2-amino-3-ketobutyrate coenzyme A ligase, mitochondrial (Gcat), Mus musculus [O88986] (entries 1 to 166 of 332)

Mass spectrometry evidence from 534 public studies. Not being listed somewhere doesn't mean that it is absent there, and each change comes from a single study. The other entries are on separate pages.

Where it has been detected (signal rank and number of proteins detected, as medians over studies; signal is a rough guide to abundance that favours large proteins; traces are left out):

- pancreas; #100 of 2700 (5 studies, 54 to 180)
- lacrimal gland; #200 of 1500 (1 study)
- oocytes and preimplantation embryos; #280 of 2600 (1 study)
- KP-1 cells; #480 of 3600 (1 study)
- lung adenocarcinoma cells; #630 of 5500 (1 study)
- paw skin; #780 of 6900 (2 studies, 740 to 820)
- 2-cell embryo; #420 of 1800 (2 studies, 350 to 490)
- pancreatic cancer organoids; #700 of 5100 (1 study)
- KPK cells; #610 of 3700 (1 study)
- germinal vesicle oocytes; #630 of 3800 (2 studies, 540 to 730)
- liver; #720 of 4500 (94 studies, middle half 590 to 960)
- 1-cell embryo; #480 of 2000 (2 studies, 440 to 520)
- cortical thymic epithelial cells; #610 of 2900 (1 study)
- iKras PDAC cells; #850 of 5100 (1 study)
- MIN6 cells; #920 of 5600 (2 studies, 560 to 1300)
- kidney; #900 of 4800 (28 studies, middle half 810 to 1300)
- 8-cell embryo; #570 of 1900 (4 studies, 480 to 1900)
- full-grown oocytes; #740 of 3200 (2 studies, 420 to 1100)
- intestinal organoids; #890 of 4600 (3 studies, 820 to 1200)
- metaphase II oocytes; #540 of 1600 (1 study)
- hepatocytes; #840 of 3900 (5 studies, 380 to 1600)
- 4-cell embryo; #560 of 1700 (4 studies, 420 to 1900)
- kidney cortex; #570 of 1700 (1 study)
- MII oocytes; #860 of 3800 (4 studies, 370 to 2000)
- ML-1 cells; #1200 of 7000 (1 study)
- mini-oocytes; #1100 of 6000 (1 study)
- pancreatic islets; #1100 of 5700 (6 studies, 260 to 2300)
- pancreatic epithelial cells; #1100 of 5400 (1 study)
- dentate gyrus; #1000 of 4700 (1 study)
- spermatogonia; #1200 of 5900 (2 studies, 720 to 1600)
- primary hepatocytes; #1100 of 4900 (2 studies, 1100 to 1200)
- pancreatic cancer cells; #1400 of 7100 (1 study)
- oocytes; #900 of 2800 (6 studies, 500 to 1700)
- spermatocytes; #1400 of 7000 (1 study)
- submandibular gland; #1100 of 3900 (1 study)
- small cell lung cancer cells; #1300 of 5700 (1 study)
- IMG microglial cells; #1600 of 7700 (2 studies, 1200 to 1900)
- MutuDC cells; #1400 of 6400 (1 study)
- mIMCD-3 cells; #1300 of 5100 (2 studies, 1200 to 1300)
- retinal progenitor cells; #1200 of 4700 (1 study)
- γδT17 cells; #1400 of 6100 (1 study)
- Th2 cells; #1600 of 7200 (2 studies, 1300 to 1800)
- kidney medullary cells; #1300 of 4200 (1 study)
- back skin; #1200 of 3600 (1 study)
- late 2-cell embryo; #1400 of 5200 (2 studies, 1100 to 1800)
- embryo; #1500 of 5400 (2 studies, 980 to 2000)
- late 1-cell embryo; #1500 of 5200 (2 studies, 1200 to 1800)
- BV-2 cells; #1600 of 6200 (3 studies, 1200 to 2200)
- intestinal epithelial cells; #1700 of 7300 (1 study)
- skin; #1000 of 2600 (3 studies, 830 to 1700)
- CLU177 cells; #1300 of 4100 (1 study)
- LM3 cells; #1600 of 5800 (1 study)
- forepaw; #1300 of 3500 (1 study)
- posterior presomitic mesoderm; #1800 of 7400 (1 study)
- fibroblasts; #1700 of 6400 (2 studies, 1100 to 2400)
- J774A.1 cells; #1600 of 5900 (1 study)
- T-cell blasts; #1400 of 4100 (1 study)
- AML12 cells; #1400 of 4100 (3 studies, 1000 to 1600)
- muscle; #1300 of 3500 (1 study)
- cardiomyocytes; #1700 of 5800 (2 studies, 1600 to 1900)
- anterior presomitic mesoderm; #2000 of 7500 (1 study)
- morula; #1100 of 2400 (4 studies, 660 to 2100)
- cancer-associated fibroblasts; #1700 of 5500 (1 study)
- sublingual gland; #1400 of 3900 (1 study)
- hematopoietic progenitor cells; #1900 of 6600 (1 study)
- CGR8 cells; #1800 of 6000 (1 study)
- embryonic stem cells; #1700 of 4900 (26 studies, middle half 1300 to 2000)
- Y1 cells; #1400 of 3400 (1 study)
- cytotoxic T cells; #2000 of 6600 (5 studies, 1700 to 2100)
- colon (Mus musculus with Citrobacter rodentium); #1700 of 4700 (1 study)
- somites; #2100 of 7500 (1 study)
- stomach; #2200 of 7700 (3 studies, 2000 to 3000)
- dorsal root ganglion; #2200 of 7900 (3 studies, 2200 to 3900)
- pluripotent stem cells; #2100 of 7000 (1 study)
- soleus muscle; #1700 of 4800 (5 studies, 1600 to 2200)
- gastruloids; #1800 of 5000 (1 study)
- E0771 cells; #2000 of 6000 (1 study)
- brain endothelial cells; #1800 of 4900 (4 studies, 1400 to 3900)
- MEF cells; #1800 of 5100 (1 study)
- TtT/GF cells; #1100 of 2000 (1 study)
- reprogrammed hepatocytes; #1600 of 3800 (1 study)
- left atrium; #1900 of 5300 (2 studies, 1300 to 2500)
- blastocyst; #1700 of 4300 (4 studies, 950 to 3400)
- embryonic fibroblasts; #1900 of 5300 (20 studies, middle half 1500 to 2900)
- right ventricle; #1900 of 4900 (3 studies, 1100 to 2400)
- small intestine epithelium; #1700 of 4200 (2 studies, 1400 to 2000)
- NSC-34 cells; #2100 of 6300 (1 study)
- jejunum; #2000 of 5400 (3 studies, 1700 to 2300)
- embryo head; #2300 of 7400 (1 study)
- lymph node fibroblastic reticular cells; #1400 of 2800 (1 study)
- cortical neurons; #2100 of 6000 (5 studies, 1900 to 4700)
- round spermatids; #2100 of 6100 (2 studies, 1300 to 2900)
- right atrium; #2000 of 5500 (2 studies, 1400 to 2600)
- RAW264.7 cells; #2000 of 5300 (3 studies, 1700 to 2700)
- testis; #2200 of 6200 (6 studies, 1100 to 3300)
- neuroblastoma tumor; #2500 of 8200 (2 studies, 1700 to 3300)
- Hoxb8 progenitor cells; #1900 of 4800 (1 study)
- Paneth cells (Mus musculus with Salmonella enterica); #1900 of 4600 (1 study)
- glomerulus; #2200 of 6100 (3 studies, 1500 to 3500)
- BMA3.1A7 cells; #2100 of 5500 (1 study)
- ileum; #1700 of 3800 (2 studies, 890 to 2600)
- N9 microglia; #2200 of 6300 (1 study)
- CT26 cells; #1300 of 2100 (1 study)
- small intestine; #2200 of 6000 (2 studies)
- head; #2200 of 5800 (1 study)
- subcutaneous adipose tissue; #2700 of 8700 (1 study)
- LLC cells; #2100 of 5500 (1 study)
- Pfa1 cells; #1800 of 4100 (1 study)
- pulmonary artery smooth muscle cells; #1400 of 2200 (1 study)
- frontal cortex; #2100 of 5400 (2 studies, 1500 to 2700)
- thoracic aorta; #2600 of 7900 (1 study)
- kidney tubules; #2300 of 6100 (2 studies, 2200 to 2400)
- quadriceps muscle; #2000 of 4700 (2 studies, 2000 to 2100)
- heart left ventricle; #2000 of 4600 (4 studies, 1300 to 2600)
- saliva; #1600 of 2700 (1 study)
- left ventricle; #2100 of 4900 (4 studies, 1200 to 2700)
- cortex; #1900 of 4100 (2 studies, 730 to 3200)
- B cells; #2600 of 7500 (1 study)
- immortalized bone marrow-derived macrophages; #2200 of 5100 (3 studies, 890 to 2700)
- Hoxb8-derived macrophages; #2200 of 5100 (2 studies, 2000 to 2400)
- heart; #2000 of 4200 (18 studies, middle half 1700 to 2300)
- primary neurons; #3000 of 9200 (1 study)
- nucleus accumbens; #2300 of 5400 (1 study)
- Pfa1 embryonic fibroblasts; #1600 of 2800 (1 study)
- blood progenitor cells; #2800 of 8300 (1 study)
- sperm; #2000 of 4200 (3 studies, 1800 to 2700)
- cortical neurons (Mus musculus with West Nile virus); #2200 of 4800 (1 study)
- Paneth cells; #2100 of 4600 (1 study)
- 3T3-L1 adipocytes; #1700 of 3000 (1 study)
- fetal liver HSPCs; #1900 of 3800 (1 study)
- induced regulatory T cells; #2000 of 3800 (1 study)
- NIH-3T3 cells; #2200 of 4900 (7 studies, 1300 to 3500)
- colon epithelium (Mus musculus with Citrobacter rodentium); #2600 of 6300 (1 study)
- spinal cord macrophages; #3000 of 8400 (1 study)
- neural stem cells; #2600 of 6500 (2 studies, 2300 to 2900)
- Hoxb8-derived neutrophils; #2000 of 3900 (1 study)
- thalamus; #3100 of 8800 (1 study)
- immortalized macrophages; #2300 of 4900 (1 study)
- activated CD4+ T cells; #2300 of 4800 (1 study)
- brown adipose tissue; #2600 of 6000 (5 studies, 1700 to 3200)
- T cells; #2500 of 5700 (2 studies, 2300 to 2700)
- intestine; #2900 of 7600 (3 studies, 2200 to 3700)
- mixed forebrain culture; #2000 of 3300 (1 study)
- Hepa 1-6 cells; #2700 of 6100 (2 studies, 2200 to 3200)
- Th17 cells; #2300 of 4600 (2 studies, 1900 to 2700)
- aorta; #2400 of 4600 (2 studies, 1800 to 2900)
- cerebellum; #2600 of 5700 (6 studies, 980 to 3600)
- colon; #3000 of 7500 (5 studies, 900 to 4000)
- prefrontal cortex; #2800 of 6300 (2 studies, 2400 to 3200)
- glomeruli; #3500 of 9700 (1 study)
- microglia; #3100 of 7400 (3 studies, 1400 to 5600)
- cerebral cortex; #3000 of 6900 (6 studies, 2200 to 4900)
- distal colon; #2800 of 6000 (1 study)
- colon epithelial cells; #2500 of 4700 (5 studies, 1600 to 2900)
- proximal colon; #2800 of 5900 (1 study)
- retina; #2900 of 6100 (5 studies, 2100 to 4300)
- visceral adipose tissue; #3400 of 8700 (1 study)
- CD8+ T cells; #3000 of 6700 (11 studies, middle half 2300 to 3200)
- preosteoclasts; #2800 of 5600 (1 study)
- Neuro-2a cells; #3100 of 6900 (3 studies, 2300 to 4300)
- midbrain; #2700 of 5100 (1 study)
- macrophages; #2900 of 5500 (2 studies, 2400 to 3300)
- gastrocnemius muscle; #2600 of 4700 (2 studies, 2600 to 2700)
- CD4+ T cells; #3300 of 7100 (7 studies, 1700 to 4800)
- skeletal muscle; #3100 of 6600 (2 studies, 2400 to 3900)
- sciatic nerve; #3100 of 6400 (5 studies, 1400 to 3200)